## FERM domain containing kindlin 1 (Fermt1), Rattus norvegicus [D3ZTV0]

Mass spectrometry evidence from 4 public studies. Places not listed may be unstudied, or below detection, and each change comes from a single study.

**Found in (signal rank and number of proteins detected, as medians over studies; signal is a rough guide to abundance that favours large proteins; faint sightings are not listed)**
  kidney — rank 3000 of 6200 (2 studies, 2400 to 3500)
  heart primordium — rank 3600 of 7200 (1 study)
  kidney tubules — rank 3800 of 5900 (1 study)